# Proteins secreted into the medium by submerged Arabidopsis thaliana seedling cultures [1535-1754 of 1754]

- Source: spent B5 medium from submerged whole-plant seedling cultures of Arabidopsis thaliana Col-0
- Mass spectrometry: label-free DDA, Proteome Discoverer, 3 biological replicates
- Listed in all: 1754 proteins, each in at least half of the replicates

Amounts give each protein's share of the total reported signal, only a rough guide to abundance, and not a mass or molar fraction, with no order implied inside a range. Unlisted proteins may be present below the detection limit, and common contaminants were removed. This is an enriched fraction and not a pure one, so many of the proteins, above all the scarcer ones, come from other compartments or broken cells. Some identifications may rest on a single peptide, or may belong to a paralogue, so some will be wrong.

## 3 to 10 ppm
- Metalloendoproteinase 2-MMP (2MMP)	annotated in: cell membrane
- ATP-citrate synthase alpha chain protein 3 (ACLA-3)	annotated in: cytoplasm and cytosol
- Actin-7 (ACT7)	annotated in: cytoplasm and cytoskeleton
- Alanine--tRNA ligase (ALATS)	annotated in: mitochondrion and cytoplasm
- Aspartate aminotransferase, mitochondrial (ASP1)	annotated in: mitochondrion
- NAD(P)-binding Rossmann-fold superfamily protein (At1g01800)
- Histone H4 (At1g07660)	annotated in: nucleus and chromosome
- Rhamnogalacturonate lyase family protein (At1g09890)
- Nucleic acid-binding, OB-fold-like protein (At1g10590)
- FAD/NAD(P)-binding oxidoreductase (AT1G15140.1)
- 3-oxoacyl-[acyl-carrier-protein] reductase, chloroplastic (At1g24360)	annotated in: plastid and chloroplast
- expressed protein localized to the inner membrane of the chloroplast. (At1g42960)
- P-loop containing nucleoside triphosphate hydrolases superfamily protein (At1g50140)
- Uncharacterized GPI-anchored protein At1g61900 (At1g61900)	annotated in: cell membrane
- unknown protein (At1g62780)
- eukaryotic translation initiation factor 2 (eIF-2) family protein (At1g76810)
- EP1-like glycoprotein 1 (At1g78820)	annotated in: secreted and cell wall
- plastid transcriptionally active 17 (At1g80480)
- ubiquitin fusion degradation 1 (At2g21270)
- Coatomer subunit alpha-2 (At2g21390)	annotated in: cytoplasm and Golgi
- Chaperonin CPN60-like 1, mitochondrial (At2g33210)	annotated in: mitochondrion
- Nucleic acid-binding, OB-fold-like protein (At2g33845)
- Plant protein of unknown function (DUF946) (At2g44260)
- elongation factor P (EF-P) family protein (At3g08740)
- Lysine--tRNA ligase, cytoplasmic (At3g11710)	annotated in: cytoplasm and cytosol
- unknown protein (At3g13275)
- Malate dehydrogenase, chloroplastic (At3g47520)	annotated in: plastid and chloroplast
- Pyruvate kinase family protein (At3g52990)
- Polyketide cyclase / dehydrase and lipid transport protein (At4g01883)
- Putative transcription elongation factor SPT5 homolog 1 (At4g08350)	annotated in: nucleus
- Isoleucine--tRNA ligase, cytoplasmic (At4g10320)	annotated in: cytoplasm and cytosol
- HAD superfamily, subfamily IIIB acid phosphatase (At4g29270)
- histidinol phosphate aminotransferase 1 (AT5G10330.1)
- Thioredoxin F2, chloroplastic (At5g16400)	annotated in: plastid and chloroplast
- Copper transport protein family (AT5G23760.1)
- RING/U-box superfamily protein (AT5G24870.1)
- Branched-chain-amino-acid aminotransferase 3, chloroplastic (BCAT3)	annotated in: plastid and chloroplast
- Protein BTR1 (BTR1)	annotated in: cytoplasm
- Cinnamyl alcohol dehydrogenase 4 (CAD4)
- T-complex protein 1 subunit zeta 1 (CCT6A)	annotated in: cytoplasm
- Thioredoxin-like protein CDSP32, chloroplastic (CDSP32)	annotated in: plastid and chloroplast
- Magnesium-chelatase subunit ChlI-1, chloroplastic (CHLI1)	annotated in: plastid and chloroplast
- ATP-dependent Clp protease proteolytic subunit 5, chloroplastic (CLPP5)	annotated in: plastid and chloroplast
- Calmodulin-like protein 7 (CML7)
- 29 kDa ribonucleoprotein, chloroplastic (CP29A)	annotated in: plastid and chloroplast
- RNA-binding protein CP29B, chloroplastic (CP29B)	annotated in: plastid and chloroplast
- 31 kDa ribonucleoprotein, chloroplastic (CP31A)	annotated in: plastid and chloroplast
- Citrate synthase 4, mitochondrial (CSY4)	annotated in: mitochondrion
- Probable carboxylesterase 13 (CXE13)
- Protein DJ-1 homolog D (DJ1D)
- Alpha-dioxygenase 1 (DOX1)	annotated in: lipid droplet
- Pyruvate dehydrogenase E1 component subunit alpha-1, mitochondrial (E1 ALPHA)	annotated in: mitochondrion
- YTH domain-containing protein ECT2 (ECT2)	annotated in: cytoplasm and nucleus
- Eukaryotic translation initiation factor 4B2 (EIF4B2)	annotated in: nucleus
- Arginine--tRNA ligase, chloroplastic/mitochondrial (EMB1027)	annotated in: plastid and chloroplast
- Bifunctional 3-dehydroquinate dehydratase/shikimate dehydrogenase, chloroplastic (EMB3004)	annotated in: plastid and chloroplast
- Cytosolic endo-beta-N-acetylglucosaminidase 1 (ENGASE1)	annotated in: cytoplasm and cytosol
- Early nodulin-like protein 1 (ENODL1)	annotated in: cell membrane
- Flavin mononucleotide hydrolase 1, chloroplatic (FHY1)	annotated in: plastid and chloroplast
- Peptidyl-prolyl cis-trans isomerase FKBP13, chloroplastic (FKBP13)	annotated in: plastid and chloroplast
- Peptidyl-prolyl cis-trans isomerase FKBP15-2 (FKBP15-2)	annotated in: endoplasmic reticulum
- Bifunctional protein FolD 2 (FOLD2)
- Folylpolyglutamate synthase (FPGS1)	annotated in: plastid and chloroplast
- Fumarate hydratase 2 (FUM2)	annotated in: cytoplasm and cytosol
- Probable glucuronokinase 2 (GLCAK2)
- Germin-like protein subfamily 1 member 8 (GLP9)	annotated in: secreted and extracellular space
- Glutathione S-transferase U20 (GSTU20)	annotated in: nucleus and cytoplasm
- Glucuronoxylan 4-O-methyltransferase 3 (GXM3)	annotated in: Golgi
- Uroporphyrinogen decarboxylase 1, chloroplastic (HEME1)	annotated in: plastid and chloroplast
- 4-hydroxyphenylpyruvate dioxygenase (HPD)	annotated in: cytoplasm
- Heat shock 70 kDa protein 17 (HSP70-17)	annotated in: endoplasmic reticulum
- 3-isopropylmalate dehydrogenase 1, chloroplastic (IMDH1)	annotated in: plastid and chloroplast
- Jacalin-related lectin 41 (JAL41)
- Importin subunit beta-1 (KPNB1)	annotated in: cytoplasm and nucleus
- Chlorophyll a-b binding protein CP29.1, chloroplastic (LHCB4.1)	annotated in: plastid and chloroplast
- Lectin-like protein (LLP)	annotated in: secreted and extracellular space
- Cytokinin riboside 5'-monophosphate phosphoribohydrolase LOG8 (LOG8)	annotated in: cytoplasm and nucleus
- Diaminopimelate decarboxylase 2, chloroplastic (LYSA2)	annotated in: plastid and chloroplast
- Protein MOTHER of FT and TFL1 (MFT)	annotated in: cytoplasm
- MDIS1-interacting receptor like kinase 2 (MIK2)	annotated in: cell membrane
- NAD-dependent malic enzyme 1, mitochondrial (NAD-ME1)	annotated in: mitochondrion
- Nudix hydrolase 14, chloroplastic (NUDT14)	annotated in: plastid and chloroplast
- Nudix hydrolase 20, chloroplastic (NUDT20)	annotated in: plastid and chloroplast
- 12-oxophytodienoate reductase 1 (OPR1)	annotated in: cytoplasm
- 12-oxophytodienoate reductase 3 (OPR3)	annotated in: peroxisome
- Methionine--tRNA ligase, chloroplastic/mitochondrial (OVA1)	annotated in: plastid and chloroplast
- 5-oxoprolinase 1 (OXP1)	annotated in: cytoplasm
- Patellin-1 (PATL1)	annotated in: membrane and cytoplasm
- Pyruvate dehydrogenase E1 component subunit beta-2, chloroplastic (PDH-E1 BETA)	annotated in: plastid and chloroplast
- Protein disulfide isomerase-like 1-6 (PDIL1-6)	annotated in: endoplasmic reticulum
- Pyridoxal 5'-phosphate synthase subunit PDX1.3 (PDX13)	annotated in: cytoplasm and cell membrane
- Probable peroxidase 26 (PER26)	annotated in: secreted
- Phenolic glucoside malonyltransferase 1 (PMAT1)
- Pyruvate, phosphate dikinase 1, chloroplastic (PPDK)	annotated in: plastid and chloroplast
- Proteinaceous RNase P 3 (PRORP3)	annotated in: nucleus
- Photosystem II CP43 reaction center protein (psbC)	annotated in: plastid and chloroplast
- Ras-related protein RABB1c (RABB1C)	annotated in: cell membrane
- Glycine-rich RNA-binding protein 2, mitochondrial (RBG2)	annotated in: mitochondrion and secreted
- Heterogeneous nuclear ribonucleoprotein 1 (RNP1)	annotated in: nucleus and cytoplasm
- Large ribosomal subunit protein uL1y (RPL10AB)
- 26S proteasome non-ATPase regulatory subunit 12 homolog A (RPN5A)	annotated in: cytoplasm and nucleus
- Small ribosomal subunit protein eS25w (RPS25E)
- Small ribosomal subunit protein eS30z/eS30y/eS30x (RPS30A)
- 26S proteasome regulatory subunit 6B homolog (RPT3)	annotated in: cytoplasm and nucleus
- Protein transport protein SEC24 B (SEC24B)	annotated in: cytoplasmic vesicle and copii-coated vesicle membrane
- Protein SUPPRESSOR OF QUENCHING 1, chloroplastic (SOQ1)	annotated in: plastid and chloroplast
- Probable sucrose-phosphatase 2 (SPP2)
- UDP-sulfoquinovose synthase, chloroplastic (SQD1)	annotated in: plastid and chloroplast
- Asparagine--tRNA ligase, chloroplastic/mitochondrial (SYNO)	annotated in: plastid and chloroplast
- Receptor protein kinase TMK1 (TMK1)	annotated in: cell membrane
- Transmembrane 9 superfamily member 12 (TMN12)	annotated in: endosome membrane and Golgi
- Transportin-1 (TRN1)	annotated in: cytoplasm and nucleus
- Bifunctional UDP-glucose 4-epimerase and UDP-xylose 4-epimerase 1 (UGE1)	annotated in: cytoplasm
- UDP-glycosyltransferase 71B1 (UGT71B1)
- Flavonol 3-O-glucosyltransferase UGT71C1 (UGT71C1)
- UDP-glycosyltransferase 72B1 (UGT72B1)
- Vacuolar-sorting receptor 4 (VSR4)	annotated in: membrane and Golgi
- Myosin-15 (XI-I)	annotated in: cytoplasm and nucleus

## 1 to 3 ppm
- Peroxisomal acyl-coenzyme A oxidase 1 (ACX1)	annotated in: peroxisome
- Acetolactate synthase small subunit 1, chloroplastic (AHASS1)	annotated in: plastid and chloroplast
- Bifunctional aspartokinase/homoserine dehydrogenase 2, chloroplastic (AKHSDH2)	annotated in: plastid and chloroplast
- NADP-dependent glyceraldehyde-3-phosphate dehydrogenase (ALDH11A3)	annotated in: cytoplasm
- ATP sulfurylase 2 (APS2)	annotated in: plastid and chloroplast
- Pollen Ole e 1 allergen and extensin family protein (At1g29140)
- Leucine-rich repeat (LRR) family protein (At1g33610)
- Lectin-like protein At1g53070 (At1g53070)	annotated in: secreted and extracellular space
- Probable aldo-keto reductase 4 (At1g60710)
- phosphoglucomutase, putative / glucose phosphomutase, putative (At1g70820)
- KH domain-containing protein (At2g25970)
- Probable pectate lyase 8 (At3g07010)
- Protein of unknown function, DUF538 (At3g08890)
- alpha/beta-Hydrolases superfamily protein (AT3G23570.1)
- unknown protein (At3g45830)
- Phenylalanine--tRNA ligase, chloroplastic/mitochondrial (At3g58140)	annotated in: plastid and chloroplast
- Probable 3-hydroxyisobutyrate dehydrogenase-like 1, mitochondrial (At4g29120)	annotated in: mitochondrion
- Bifunctional inhibitor/lipid-transfer protein/seed storage 2S albumin superfamily protein (At5g05960)
- Heparanase-like protein 1 (At5g07830)	annotated in: lysosome and secreted
- unknown protein (At5g49110)
- Protein BOLA4, chloroplastic/mitochondrial (BOLA4)	annotated in: plastid and chloroplast
- Serine/threonine-protein phosphatase BSL2 (BSL2)	annotated in: cytoplasm and cell membrane
- ATP-dependent Clp protease proteolytic subunit-related protein 3, chloroplastic (CLPR3)	annotated in: plastid and chloroplast
- Calmodulin-like protein 10 (CML10)
- Peptidyl-prolyl cis-trans isomerase CYP19-4 (CYP19-4)	annotated in: cytoplasm and membrane
- Cytochrome P450 89A9 (CYP89A9)	annotated in: endoplasmic reticulum
- Cysteine proteinase inhibitor 3 (CYS3)	annotated in: secreted
- Phospho-2-dehydro-3-deoxyheptonate aldolase 2, chloroplastic (DHS2)	annotated in: plastid and chloroplast
- Probable enoyl-CoA hydratase 1, peroxisomal (ECHIA)	annotated in: peroxisome
- Glycine--tRNA ligase, chloroplastic/mitochondrial 2 (EDD1)	annotated in: plastid and chloroplast
- Protein EDS1 (EDS1)	annotated in: nucleus and cytoplasm
- Eukaryotic translation initiation factor 5A-2 (ELF5A-2)	annotated in: cytoplasm and nucleus
- Dehydrin ERD10 (ERD10)
- Gibberellin-regulated protein 7 (GASA7)	annotated in: secreted
- Glutamyl-tRNA(Gln) amidotransferase subunit C, chloroplastic/mitochondrial (GATC)	annotated in: mitochondrion and plastid
- Glycolate oxidase 1 (GLO1)	annotated in: peroxisome
- Glutathione S-transferase L2, chloroplastic (GSTL2)	annotated in: plastid and chloroplast
- 4-hydroxy-3-methylbut-2-enyl diphosphate reductase, chloroplastic (ISPH)	annotated in: plastid and chloroplast
- Sm-like protein LSM3B (LSM3B)	annotated in: cytoplasm and nucleus
- Sm-like protein LSM5 (LSM5)	annotated in: cytoplasm and nucleus
- Non-specific lipid transfer protein GPI-anchored 5 (LTPG5)	annotated in: cell membrane
- Mitochondrial pyruvate carrier 1 (MPC1)	annotated in: mitochondrion
- Isoleucine--tRNA ligase, chloroplastic/mitochondrial (OVA2)	annotated in: plastid and chloroplast
- Glutamate--tRNA ligase, chloroplastic/mitochondrial (OVA3)	annotated in: plastid and chloroplast
- Proline--tRNA ligase, chloroplastic/mitochondrial (OVA6)	annotated in: plastid and chloroplast
- Fe(3+)-Zn(2+) purple acid phosphatase 12 (PAP12)	annotated in: secreted
- Pyruvate decarboxylase 2 (PDC2)
- Prohibitin-4, mitochondrial (PHB4)	annotated in: mitochondrion
- Aquaporin PIP2-1 (PIP2-1)	annotated in: cell membrane
- Photosystem I reaction center subunit IV B, chloroplastic (PSAE2)	annotated in: plastid and chloroplast
- Photosystem II protein D1 (psbA)	annotated in: plastid and chloroplast
- Oxygen-evolving enhancer protein 1-2, chloroplastic (PSBO2)	annotated in: plastid and chloroplast
- Pullulanase 1, chloroplastic (PU1)	annotated in: plastid and chloroplast
- Plant UBX domain-containing protein 5 (PUX5)
- Ras-related protein RABE1c (RABE1C)	annotated in: Golgi and cell membrane
- Selenium-binding protein 2 (SBP2)
- Serine carboxypeptidase-like 26 (SCPL26)	annotated in: secreted
- Serine carboxypeptidase-like 8 (SCPL8)	annotated in: vacuole
- Assimilatory sulfite reductase (ferredoxin), chloroplastic (SIR)	annotated in: plastid and chloroplast
- Probable inactive shikimate kinase like 1, chloroplastic (SKL1)	annotated in: plastid and chloroplast
- Eukaryotic translation initiation factor 3 subunit B (TIF3B1)	annotated in: cytoplasm
- Eukaryotic translation initiation factor 3 subunit C (TIF3C1)	annotated in: cytoplasm
- Serine/threonine-protein phosphatase PP1 isozyme 4 (TOPP4)	annotated in: nucleus and cytoplasm
- Tubulin alpha-1 chain (TUBA1)	annotated in: cytoplasm and cytoskeleton
- Tubulin beta-6 chain (TUBB6)	annotated in: cytoplasm and cytoskeleton
- 3-oxo-Delta(4,5)-steroid 5-beta-reductase (VEP1)

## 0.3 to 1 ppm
- Glucose-1-phosphate adenylyltransferase large subunit 1, chloroplastic (ADG2)	annotated in: plastid and chloroplast
- GDSL esterase/lipase At1g28600 (At1g28600)	annotated in: secreted
- alpha/beta-Hydrolases superfamily protein (At1g29840)
- NAD(P)-linked oxidoreductase superfamily protein (At2g27680)
- Uncharacterized protein At2g27730, mitochondrial (At2g27730)	annotated in: mitochondrion
- disease resistance family protein / LRR family protein (At2g34930)
- BIIDXI-like protein At5g11420 (At5g11420)	annotated in: secreted and cell wall
- unknown protein (At5g13030)
- Adenylate kinase 2, chloroplastic (At5g47840)	annotated in: plastid and chloroplast
- NAD(P)-binding Rossmann-fold superfamily protein (At5g58490)
- Phosphoglycerate mutase-like protein 1 (At5g64460)
- Calcium-dependent lipid-binding protein (CLB)	annotated in: nucleus
- N-carbamoylputrescine amidase (CPA)
- Chaperonin 60 subunit beta 2, chloroplastic (CPN60B2)	annotated in: plastid and chloroplast
- Expansin-A11 (EXPA11)	annotated in: secreted and cell wall
- Ferritin-4, chloroplastic (FER4)	annotated in: plastid and chloroplast
- Glycine-rich protein 3 short isoform (GRP3S)	annotated in: secreted and extracellular space
- 4-diphosphocytidyl-2-C-methyl-D-erythritol kinase, chloroplastic (ISPE)	annotated in: plastid and chloroplast
- Non-specific lipid transfer protein GPI-anchored 7 (LTPG7)	annotated in: cell membrane
- Protein MET1, chloroplastic (MET1)	annotated in: plastid and chloroplast
- MA3 DOMAIN-CONTAINING TRANSLATION REGULATORY FACTOR 3 (MRF3)	annotated in: nucleus and cytoplasm
- Outer envelope pore protein 16-1, chloroplastic (OEP161)	annotated in: plastid and chloroplast
- Peptide chain release factor PrfB2, chloroplastic (PRFB2)	annotated in: plastid and chloroplast
- Photosystem I reaction center subunit II-1, chloroplastic (psaD1)	annotated in: plastid and chloroplast
- Photosystem I reaction center subunit N, chloroplastic (PSAN)	annotated in: plastid and chloroplast
- Insulin-degrading enzyme-like 1, peroxisomal (PXM16)	annotated in: peroxisome
- Large ribosomal subunit protein eL42z/eL42y (RPL36AA)
- Protein trichome birefringence-like 41 (TBL41)	annotated in: membrane
- Ubiquitin-conjugating enzyme E2 36 (UBC36)

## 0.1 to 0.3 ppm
- Leucine-rich repeat (LRR) family protein (At1g33600)
- Carboxyvinyl-carboxyphosphonate phosphorylmutase, chloroplastic (At1g77060)
- Bifunctional inhibitor/lipid-transfer protein/seed storage 2S albumin superfamily protein (At2g45180)
- methyltransferases (At5g01710)
- Low-temperature-induced 78 kDa protein (RD29A)
- UDP-glycosyltransferase 84B1 (UGT84B1)

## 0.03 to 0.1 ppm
- Photosystem II 10 kDa polypeptide, chloroplastic (PSBR)	annotated in: plastid and chloroplast